== Mus musculus Doc2b (Double C2-like domain-containing protein beta) ==

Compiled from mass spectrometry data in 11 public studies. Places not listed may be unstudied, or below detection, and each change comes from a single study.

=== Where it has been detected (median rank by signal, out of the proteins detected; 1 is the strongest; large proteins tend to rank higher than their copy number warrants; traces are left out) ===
- striatum: no. 4000 of 7800 (3 studies, 2900 to 5400)
- hippocampus: no. 3900 of 6500 (3 studies, 2400 to 4200)
- brain: no. 5100 of 8900 (4 studies, 2100 to 6000)
- retina: no. 5000 of 7300 (1 study)
- kidney: no. 6400 of 11000 (1 study)
- liver: no. 7300 of 11000 (1 study)

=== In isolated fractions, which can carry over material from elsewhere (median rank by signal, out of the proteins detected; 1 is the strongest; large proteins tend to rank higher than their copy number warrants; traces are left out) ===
- hippocampus, synaptosomes: no. 920 of 5000 (1 study)